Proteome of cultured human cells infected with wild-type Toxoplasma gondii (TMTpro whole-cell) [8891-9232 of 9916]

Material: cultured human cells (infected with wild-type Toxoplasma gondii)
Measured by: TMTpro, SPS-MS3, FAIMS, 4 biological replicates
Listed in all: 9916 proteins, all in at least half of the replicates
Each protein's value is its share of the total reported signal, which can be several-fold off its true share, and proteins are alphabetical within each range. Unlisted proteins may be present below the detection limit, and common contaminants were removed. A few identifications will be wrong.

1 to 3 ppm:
AAK1, AP2-associated protein kinase 1 from Homo sapiens
AAR2, Protein AAR2 homolog from Homo sapiens
ABHD6, Monoacylglycerol lipase ABHD6 from Homo sapiens
ACYP2, Acylphosphatase-2 from Homo sapiens
AFF1, AF4/FMR2 family member 1 from Homo sapiens
AKT1S1, Proline-rich AKT1 substrate 1 from Homo sapiens
ALG2, Alpha-1,3/1,6-mannosyltransferase ALG2 from Homo sapiens
AMER1, APC membrane recruitment protein 1 from Homo sapiens
AMFR, E3 ubiquitin-protein ligase AMFR from Homo sapiens
ANAPC16, Anaphase-promoting complex subunit 16 from Homo sapiens
ANKS1A, Ankyrin repeat and SAM domain-containing protein 1A from Homo sapiens
APOL2, Apolipoprotein L2 from Homo sapiens
ARHGEF39, Rho guanine nucleotide exchange factor 39 from Homo sapiens
ARMT1, Damage-control phosphatase ARMT1 from Homo sapiens
ARRB1/ARRB2, Beta-arrestin-1 from Homo sapiens
ASAP1, Arf-GAP with SH3 domain, ANK repeat and PH domain-containing protein 1 from Homo sapiens
ATE1, Arginyl-tRNA--protein transferase 1 from Homo sapiens
ATRN, Attractin from Homo sapiens
B3GLCT, Beta-1,3-glucosyltransferase from Homo sapiens
B3GNT2, N-acetyllactosaminide beta-1,3-N-acetylglucosaminyltransferase 2 from Homo sapiens
BCAS3, BCAS3 microtubule associated cell migration factor from Homo sapiens
BET1L, BET1-like protein from Homo sapiens
BLOC1S5, Biogenesis of lysosome-related organelles complex 1 subunit 5 from Homo sapiens
BLZF1, Golgin-45 from Homo sapiens
BMPR2, Bone morphogenetic protein receptor type-2 from Homo sapiens
BNC2, Zinc finger protein basonuclin-2 from Homo sapiens
BRPF3, Bromodomain and PHD finger-containing protein 3 from Homo sapiens
C11orf54, Ester hydrolase C11orf54 from Homo sapiens
C1orf174, UPF0688 protein C1orf174 from Homo sapiens
CASP2, Caspase-2 from Homo sapiens
CBR3, Carbonyl reductase [NADPH] 3 from Homo sapiens
CC2D2A, Coiled-coil and C2 domain-containing protein 2A from Homo sapiens
CCDC14, Coiled-coil domain-containing protein 14 from Homo sapiens
CDC42EP4, Cdc42 effector protein 4 from Homo sapiens
CDCA3, Cell division cycle-associated protein 3 from Homo sapiens
CDK5, Cyclin-dependent kinase 5 from Homo sapiens
CEP164, Centrosomal protein of 164 kDa from Homo sapiens
CGN, Cingulin from Homo sapiens
CHD1L, Chromodomain-helicase-DNA-binding protein 1-like from Homo sapiens
CHKA, Choline kinase alpha from Homo sapiens
CLSTN1, Calsyntenin-1 from Homo sapiens
CNOT10, CCR4-NOT transcription complex subunit 10 from Homo sapiens
COBLL1, Cordon-bleu protein-like 1 from Homo sapiens
COG7, Conserved oligomeric Golgi complex subunit 7 from Homo sapiens
COP1, E3 ubiquitin-protein ligase COP1 from Homo sapiens
COQ4, Ubiquinone biosynthesis protein COQ4 homolog, mitochondrial from Homo sapiens
COQ8A, Atypical kinase COQ8A, mitochondrial from Homo sapiens
CREB5, Cyclic AMP-responsive element-binding protein 5 from Homo sapiens
CRTC2, CREB-regulated transcription coactivator 2 from Homo sapiens
CTDSP1, Carboxy-terminal domain RNA polymerase II polypeptide A small phosphatase 1 from Homo sapiens
CTNNAL1, Alpha-catulin from Homo sapiens
CTSS, Cathepsin S from Homo sapiens
CUL5, Cullin-5 from Homo sapiens
CYRIB/CYRIA, CYFIP-related Rac1 interactor B from Homo sapiens
DAAM1, Disheveled-associated activator of morphogenesis 1 from Homo sapiens
DAB2IP, Disabled homolog 2-interacting protein from Homo sapiens
DENND2B, DENN domain-containing protein 2B from Homo sapiens
DISP1, Protein dispatched homolog 1 from Homo sapiens
DNAJC14, DnaJ homolog subfamily C member 14 from Homo sapiens
DROSHA, Ribonuclease 3 from Homo sapiens
DUSP23, Dual specificity protein phosphatase 23 from Homo sapiens
EDEM2, ER degradation-enhancing alpha-mannosidase-like protein 2 from Homo sapiens
ELL2, RNA polymerase II elongation factor ELL2 from Homo sapiens
ELOF1, Transcription elongation factor 1 homolog from Homo sapiens
ELP4, Elongator complex protein 4 from Homo sapiens
ELP5, Elongator complex protein 5 from Homo sapiens
EMC6, ER membrane protein complex subunit 6 from Homo sapiens
ENOSF1, Mitochondrial enolase superfamily member 1 from Homo sapiens
ERCC1, DNA excision repair protein ERCC-1 from Homo sapiens
ERCC4, DNA repair endonuclease XPF from Homo sapiens
ETV3, ETS translocation variant 3 from Homo sapiens
EXOC2, Exocyst complex component 2 from Homo sapiens
EXOC4, Exocyst complex component 4 from Homo sapiens
FAM241A, Uncharacterized protein FAM241A from Homo sapiens
FAM241B, Protein FAM241B from Homo sapiens
FANCF, Fanconi anemia group F protein from Homo sapiens
FANCL, E3 ubiquitin-protein ligase FANCL from Homo sapiens
FASTKD3, FAST kinase domain-containing protein 3, mitochondrial from Homo sapiens
FASTKD5, FAST kinase domain-containing protein 5, mitochondrial from Homo sapiens
FBRS, Probable fibrosin-1 from Homo sapiens
FBXO5, F-box only protein 5 from Homo sapiens
FCHSD2, F-BAR and double SH3 domains protein 2 from Homo sapiens
FER, Tyrosine-protein kinase Fer from Homo sapiens
FRA10AC1, Protein FRA10AC1 from Homo sapiens
FSTL3, Follistatin-related protein 3 from Homo sapiens
FTSJ1, tRNA (cytidine(32)/guanosine(34)-2'-O)-methyltransferase from Homo sapiens
FURIN, Furin from Homo sapiens
FZD6, Frizzled-6 from Homo sapiens
GAL, Galanin peptides from Homo sapiens
GCHFR, GTP cyclohydrolase 1 feedback regulatory protein from Homo sapiens
GIPC1, PDZ domain-containing protein GIPC1 from Homo sapiens
GXYLT1, Glucoside xylosyltransferase 1 from Homo sapiens
HAPSTR1, HUWE1-associated protein modifying stress responses 1 from Homo sapiens
HEG1, Protein HEG homolog 1 from Homo sapiens
HERPUD1, Homocysteine-responsive endoplasmic reticulum-resident ubiquitin-like domain member 1 protein from Homo sapiens
HFE, Hereditary hemochromatosis protein from Homo sapiens
ID1, DNA-binding protein inhibitor ID-1 from Homo sapiens
IFIT5, Interferon-induced protein with tetratricopeptide repeats 5 from Homo sapiens
IFT81, Intraflagellar transport protein 81 homolog from Homo sapiens
ING4, Inhibitor of growth protein 4 from Homo sapiens
ING5, Inhibitor of growth protein 5 from Homo sapiens
ITGB1BP1, Integrin beta-1-binding protein 1 from Homo sapiens
JADE3, Protein Jade-3 from Homo sapiens
JAG2, Protein jagged-2 from Homo sapiens
KAT6B, Histone acetyltransferase KAT6B from Homo sapiens
KATNA1, Katanin p60 ATPase-containing subunit A1 from Homo sapiens
KCMF1, E3 ubiquitin-protein ligase KCMF1 from Homo sapiens
KLHL11, Kelch-like protein 11 from Homo sapiens
KMT5C, Histone-lysine N-methyltransferase KMT5C from Homo sapiens
LAMA3, Laminin subunit alpha-3 from Homo sapiens
LCMT2, tRNA wybutosine-synthesizing protein 4 from Homo sapiens
LIMD1, LIM domain-containing protein 1 from Homo sapiens
LRFN4, Leucine-rich repeat and fibronectin type-III domain-containing protein 4 from Homo sapiens
LRRC41, Leucine-rich repeat-containing protein 41 from Homo sapiens
LSD1, Histone lysine-specific demethylase from Toxoplasma gondii
LTBP1, Latent-transforming growth factor beta-binding protein 1 from Homo sapiens
LZTFL1, Leucine zipper transcription factor-like protein 1 from Homo sapiens
MAN1B1, Endoplasmic reticulum mannosyl-oligosaccharide 1,2-alpha-mannosidase from Homo sapiens
MAP4K3, Mitogen-activated protein kinase kinase kinase kinase 3 from Homo sapiens
MAPT, Microtubule-associated protein tau from Homo sapiens
MARCHF7, E3 ubiquitin-protein ligase MARCHF7 from Homo sapiens
MCL1, Induced myeloid leukemia cell differentiation protein Mcl-1 from Homo sapiens
MED30, Mediator of RNA polymerase II transcription subunit 30 from Homo sapiens
MICALL1, MICAL-like protein 1 from Homo sapiens
MLLT6, Protein AF-17 from Homo sapiens
MLX, Max-like protein X from Homo sapiens
MPI, Mannose-6-phosphate isomerase from Homo sapiens
MT2A/MT1X/MT1M/…, Metallothionein-2 from Homo sapiens
MTNAP1, Mitochondrial nucleoid-associated protein 1 from Homo sapiens
MTOR, Serine/threonine-protein kinase mTOR from Homo sapiens
N4BP2, NEDD4-binding protein 2 from Homo sapiens
NAGLU, Alpha-N-acetylglucosaminidase from Homo sapiens
NARF, Nuclear prelamin A recognition factor from Homo sapiens
NCR3LG1, Natural cytotoxicity triggering receptor 3 ligand 1 from Homo sapiens
NDFIP1, NEDD4 family-interacting protein 1 from Homo sapiens
NDUFAF8, NADH dehydrogenase [ubiquinone] 1 alpha subcomplex assembly factor 8 from Homo sapiens
NHSL1, NHS-like protein 1 from Homo sapiens
NKAPD1, Uncharacterized protein NKAPD1 from Homo sapiens
NOL4L/NOL4, Nucleolar protein 4-like from Homo sapiens
NR2F6, Nuclear receptor subfamily 2 group F member 6 from Homo sapiens
NUB1, NEDD8 ultimate buster 1 from Homo sapiens
OGFOD1, Prolyl 3-hydroxylase OGFOD1 from Homo sapiens
PARG, Poly(ADP-ribose) glycohydrolase from Homo sapiens
PARS2, Probable proline--tRNA ligase, mitochondrial from Homo sapiens
PCDHB2/PCDHB3, Protocadherin beta-2 from Homo sapiens
PCIF1, mRNA (2'-O-methyladenosine-N(6)-)-methyltransferase from Homo sapiens
PEX10, Peroxisome biogenesis factor 10 from Homo sapiens
PHF21A, PHD finger protein 21A from Homo sapiens
PIAS4, E3 SUMO-protein ligase PIAS4 from Homo sapiens
PIKFYVE, 1-phosphatidylinositol 3-phosphate 5-kinase from Homo sapiens
PKD2, Polycystin-2 from Homo sapiens
PKMYT1, Membrane-associated tyrosine- and threonine-specific cdc2-inhibitory kinase from Homo sapiens
PLEKHG2, Pleckstrin homology domain-containing family G member 2 from Homo sapiens
PLPBP, Pyridoxal phosphate homeostasis protein from Homo sapiens
PLXNA3, Plexin-A3 from Homo sapiens
PMM1, Phosphomannomutase 1 from Homo sapiens
PPP1R12C, Protein phosphatase 1 regulatory subunit 12C from Homo sapiens
PRPF39, Pre-mRNA-processing factor 39 from Homo sapiens
PTPN13, Tyrosine-protein phosphatase non-receptor type 13 from Homo sapiens
PTPRJ, Receptor-type tyrosine-protein phosphatase eta from Homo sapiens
QPCTL, Glutaminyl-peptide cyclotransferase-like protein from Homo sapiens
RAB24, Ras-related protein Rab-24 from Homo sapiens
RAPH1, Ras-associated and pleckstrin homology domains-containing protein 1 from Homo sapiens
RASSF7, Ras association domain-containing protein 7 from Homo sapiens
REPIN1, DNA-binding protein REPIN1 from Homo sapiens
RETREG3, Reticulophagy regulator 3 from Homo sapiens
RFWD3, E3 ubiquitin-protein ligase RFWD3 from Homo sapiens
RHBDF2, Inactive rhomboid protein 2 from Homo sapiens
RNF214, RING finger protein 214 from Homo sapiens
RPS6KA5, Ribosomal protein S6 kinase alpha-5 from Homo sapiens
RRAS, Ras-related protein R-Ras from Homo sapiens
SAMD11, Sterile alpha motif domain-containing protein 11 from Homo sapiens
SCARA5, Scavenger receptor class A member 5 from Homo sapiens
SCMH1, Polycomb protein SCMH1 from Homo sapiens
SETD3, Actin-histidine N-methyltransferase from Homo sapiens
SETD5, Histone-lysine N-methyltransferase SETD5 from Homo sapiens
SGPP1, Sphingosine-1-phosphate phosphatase 1 from Homo sapiens
SHKBP1, SH3KBP1-binding protein 1 from Homo sapiens
SLC12A9, Solute carrier family 12 member 9 from Homo sapiens
SLC16A7, Monocarboxylate transporter 2 from Homo sapiens
SLC25A40, Mitochondrial glutathione transporter SLC25A40 from Homo sapiens
SLC39A11, Zinc transporter ZIP11 from Homo sapiens
SMG1, Serine/threonine-protein kinase SMG1 from Homo sapiens
SNAPC3, snRNA-activating protein complex subunit 3 from Homo sapiens
SNF8, Vacuolar-sorting protein SNF8 from Homo sapiens
SNX14, Sorting nexin-14 from Homo sapiens
SNX30, Sorting nexin-30 from Homo sapiens
SSR3, Translocon-associated protein subunit gamma from Homo sapiens
STXBP4, Syntaxin-binding protein 4 from Homo sapiens
SULF2, Extracellular sulfatase Sulf-2 from Homo sapiens
SUOX, Sulfite oxidase, mitochondrial from Homo sapiens
TAF1D, TATA box-binding protein-associated factor RNA polymerase I subunit D from Homo sapiens
TAF7, Transcription initiation factor TFIID subunit 7 from Homo sapiens
TAOK2, Serine/threonine-protein kinase TAO2 from Homo sapiens
TBCC, Tubulin-specific chaperone C from Homo sapiens
TEPSIN, AP-4 complex accessory subunit Tepsin from Homo sapiens
TET2, Methylcytosine dioxygenase TET2 from Homo sapiens
TGGT1_200010, Uncharacterized protein from Toxoplasma gondii
TGGT1_200330, Uncharacterized protein from Toxoplasma gondii
TGGT1_201770, Putative cullin 3 from Toxoplasma gondii
TGGT1_202220, Uncharacterized protein from Toxoplasma gondii
TGGT1_203880, Uncharacterized protein from Toxoplasma gondii
TGGT1_204380, Uncharacterized protein from Toxoplasma gondii
TGGT1_207940, Putative ribosomal protein S9 from Toxoplasma gondii
TGGT1_207960, CCZ1/INTU/HSP4 first Longin domain-containing protein from Toxoplasma gondii
TGGT1_209580, RNA methylase family UPF0020 protein from Toxoplasma gondii
TGGT1_209770, Putative helicase from Toxoplasma gondii
TGGT1_210345, Alpha/beta hydrolase family protein from Toxoplasma gondii
TGGT1_211300, Putative DUF74 family protein from Toxoplasma gondii
TGGT1_212140, Uncharacterized protein from Toxoplasma gondii
TGGT1_215030, DEAD-box helicase OB fold domain-containing protein from Toxoplasma gondii
TGGT1_216870, DNA 5'-3' helicase from Toxoplasma gondii
TGGT1_218550, PIK3R4 kinase-related protein from Toxoplasma gondii
TGGT1_220330, Transmembrane protein from Toxoplasma gondii
TGGT1_221360, Atg6 BARA domain-containing protein from Toxoplasma gondii
TGGT1_221980, U1 zinc finger protein from Toxoplasma gondii
TGGT1_224870, Spatacsin C-terminal domain-containing protein from Toxoplasma gondii
TGGT1_225530, Metal cation transporter, ZIP family protein from Toxoplasma gondii
TGGT1_225840, Uncharacterized protein from Toxoplasma gondii
TGGT1_228670, C2H2-type domain-containing protein from Toxoplasma gondii
TGGT1_229340, RAP domain-containing protein from Toxoplasma gondii
TGGT1_230150, ChAPs (Chs5p-Arf1p-binding proteins) protein from Toxoplasma gondii
TGGT1_231200, Uncharacterized protein from Toxoplasma gondii
TGGT1_233470, Transmembrane protein from Toxoplasma gondii
TGGT1_233550B, Polyketide cyclase/dehydrase from Toxoplasma gondii
TGGT1_234300, Uncharacterized protein from Toxoplasma gondii
TGGT1_234930, SAG-related sequence SRS43 from Toxoplasma gondii
TGGT1_236220, PCI domain-containing protein from Toxoplasma gondii
TGGT1_238140, Uncharacterized protein from Toxoplasma gondii
TGGT1_240430, Glyoxalase family protein from Toxoplasma gondii
TGGT1_240570, Transmembrane protein from Toxoplasma gondii
TGGT1_242700, Uncharacterized protein from Toxoplasma gondii
TGGT1_242810, Uncharacterized protein from Toxoplasma gondii
TGGT1_243490, Putative BCS1 family isoform 9 from Toxoplasma gondii
TGGT1_243790, SAG-related sequence SRS33 from Toxoplasma gondii
TGGT1_244010, HORMA domain-containing protein from Toxoplasma gondii
TGGT1_245510, Phospholipid-translocating P-type ATPase, flippase subfamily protein from Toxoplasma gondii
TGGT1_246140, Alpha-ketoglutarate-dependent dioxygenase AlkB-like domain-containing protein from Toxoplasma gondii
TGGT1_247015, Uncharacterized protein from Toxoplasma gondii
TGGT1_248960, Methyltransferase domain-containing protein from Toxoplasma gondii
TGGT1_249570, Transmembrane protein from Toxoplasma gondii
TGGT1_250850, Putative CMGC kinase from Toxoplasma gondii
TGGT1_251670, Putative werner helicase interacting protein 1 from Toxoplasma gondii
TGGT1_251890, Uncharacterized protein from Toxoplasma gondii
TGGT1_253020, Uncharacterized protein from Toxoplasma gondii
TGGT1_254090, Cytochrome b5 heme-binding domain-containing protein from Toxoplasma gondii
TGGT1_255470, Hflx-type G domain-containing protein from Toxoplasma gondii
TGGT1_255670, Methyltransferase domain-containing protein from Toxoplasma gondii
TGGT1_257500, Serine aminopeptidase S33 domain-containing protein from Toxoplasma gondii
TGGT1_258020, Glutamine cyclotransferase from Toxoplasma gondii
TGGT1_258160, ATP-dependent (S)-NAD(P)H-hydrate dehydratase from Toxoplasma gondii
TGGT1_259070, Acetyltransferase, GNAT family protein from Toxoplasma gondii
TGGT1_259140, Alpha-ketoglutarate-dependent dioxygenase AlkB-like domain-containing protein from Toxoplasma gondii
TGGT1_259870, SAC domain-containing protein from Toxoplasma gondii
TGGT1_261060, 2-(3-amino-3-carboxypropyl)histidine synthase subunit 1 from Toxoplasma gondii
TGGT1_261660, Uncharacterized protein from Toxoplasma gondii
TGGT1_262680, Uncharacterized protein from Toxoplasma gondii
TGGT1_263170, CS domain-containing protein from Toxoplasma gondii
TGGT1_263540, Uncharacterized protein from Toxoplasma gondii
TGGT1_263610, RNA pseudouridine synthase superfamily protein from Toxoplasma gondii
TGGT1_264820, RbAp48 from Toxoplasma gondii
TGGT1_266390, DNA mismatch repair protein, C-terminal domain-containing protein from Toxoplasma gondii
TGGT1_269390, CRAL/TRIO domain-containing protein from Toxoplasma gondii
TGGT1_269910, Putative transcription factor C2H2 from Toxoplasma gondii
TGGT1_269940, Zinc finger motif, C2HC5-type protein from Toxoplasma gondii
TGGT1_271030, AP2 domain transcription factor AP2VIII-6 from Toxoplasma gondii
TGGT1_271110, Uncharacterized protein from Toxoplasma gondii
TGGT1_271145, SRS33 from Toxoplasma gondii
TGGT1_271370, Uncharacterized protein from Toxoplasma gondii
TGGT1_271920, Uncharacterized protein from Toxoplasma gondii
TGGT1_272155, Uncharacterized protein from Toxoplasma gondii
TGGT1_272340, Uncharacterized protein from Toxoplasma gondii
TGGT1_273200, Organic solute transporter ostalpha protein from Toxoplasma gondii
TGGT1_273720, Uncharacterized protein from Toxoplasma gondii
TGGT1_273780, SWI2/SNF2-containing protein from Toxoplasma gondii
TGGT1_274000, Uncharacterized protein from Toxoplasma gondii
TGGT1_275410, Proteasome/cyclosome repeat-containing protein from Toxoplasma gondii
TGGT1_284040, Uncharacterized protein from Toxoplasma gondii
TGGT1_285425, Uncharacterized protein from Toxoplasma gondii
TGGT1_288245, Transmembrane protein from Toxoplasma gondii
TGGT1_292360, Transmembrane protein from Toxoplasma gondii
TGGT1_293820, Calpain family cysteine protease domain-containing protein from Toxoplasma gondii
TGGT1_294690, Rhomboid-like protease from Toxoplasma gondii
TGGT1_298030, Putative Ubiquinol-cytochrome c chaperone from Toxoplasma gondii
TGGT1_301450, FG-GAP repeat-containing protein from Toxoplasma gondii
TGGT1_307760, Tubulin-tyrosine ligase family protein from Toxoplasma gondii
TGGT1_312590, TOG domain-containing protein from Toxoplasma gondii
TGGT1_313340, Uncharacterized protein from Toxoplasma gondii
TGGT1_313590B, Uncharacterized protein from Toxoplasma gondii
TGGT1_314220, Uncharacterized protein from Toxoplasma gondii
TGGT1_314840, Ubiquitin carboxyl-terminal hydrolase from Toxoplasma gondii
TGGT1_314890, ThiF family protein from Toxoplasma gondii
TGGT1_315230, Uncharacterized protein from Toxoplasma gondii
TGGT1_321660, Mannosyltransferase from Toxoplasma gondii
TGGT1_409540, Protamine protein P1 from Toxoplasma gondii
TGOLN2, Trans-Golgi network integral membrane protein 2 from Homo sapiens
THADA, tRNA (32-2'-O)-methyltransferase regulator THADA from Homo sapiens
TICRR, Treslin from Homo sapiens
TLK1, Serine/threonine-protein kinase tousled-like 1 from Homo sapiens
TLL1, Tolloid-like protein 1 from Homo sapiens
TM7SF3, Transmembrane 7 superfamily member 3 from Homo sapiens
TPMT, Thiopurine S-methyltransferase from Homo sapiens
TRIM16, Tripartite motif-containing protein 16 from Homo sapiens
TRIML2, Probable E3 ubiquitin-protein ligase TRIML2 from Homo sapiens
TRMT10A, tRNA methyltransferase 10 homolog A from Homo sapiens
TRMT2B, tRNA (uracil-5-)-methyltransferase homolog B from Homo sapiens
TSC22D2, TSC22 domain family protein 2 from Homo sapiens
TTC28, Tetratricopeptide repeat protein 28 from Homo sapiens
TTI1, TELO2-interacting protein 1 homolog from Homo sapiens
TUBGCP4, Gamma-tubulin complex component 4 from Homo sapiens
TULP3, Tubby-related protein 3 from Homo sapiens
TXNL4B, Thioredoxin-like protein 4B from Homo sapiens
UBA3, NEDD8-activating enzyme E1 catalytic subunit from Homo sapiens
UBXN2B, UBX domain-containing protein 2B from Homo sapiens
ULK1, Serine/threonine-protein kinase ULK1 from Homo sapiens
UPF3A, Regulator of nonsense transcripts 3A from Homo sapiens
VPS11, Vacuolar protein sorting-associated protein 11 homolog from Homo sapiens
WASHC2A, WASH complex subunit 2A from Homo sapiens
WDR13, WD repeat-containing protein 13 from Homo sapiens
WDR54, WD repeat-containing protein 54 from Homo sapiens
WDR6, tRNA (34-2'-O)-methyltransferase regulator WDR6 from Homo sapiens
WDR81, WD repeat-containing protein 81 from Homo sapiens
XIAP, E3 ubiquitin-protein ligase XIAP from Homo sapiens
ZBED1, E3 SUMO-protein ligase ZBED1 from Homo sapiens
ZC2HC1A, Zinc finger C2HC domain-containing protein 1A from Homo sapiens
ZC3HAV1L, Zinc finger CCCH-type antiviral protein 1-like from Homo sapiens
ZCCHC3, Zinc finger CCHC domain-containing protein 3 from Homo sapiens
ZFP30, Zinc finger protein 30 homolog from Homo sapiens
ZFP64, Zinc finger protein 64 from Homo sapiens
ZHX2, Zinc fingers and homeoboxes protein 2 from Homo sapiens
ZNF185, Zinc finger protein 185 with LIM domain from Homo sapiens
ZNF189, Zinc finger protein 189 from Homo sapiens
ZNF22, Zinc finger protein 22 from Homo sapiens
ZNF33B/ZNF33A, Zinc finger protein 33B from Homo sapiens
ZNF358, Zinc finger protein 358 from Homo sapiens
ZNF417/ZNF814/ZNF587/…, Zinc finger protein 417 from Homo sapiens
ZNF485, Zinc finger protein 485 from Homo sapiens
ZNF526, Zinc finger protein 526 from Homo sapiens
ZNF580, Zinc finger protein 580 from Homo sapiens
ZNF827, Zinc finger protein 827 from Homo sapiens
ZNHIT1, Zinc finger HIT domain-containing protein 1 from Homo sapiens
ZWILCH, Protein zwilch homolog from Homo sapiens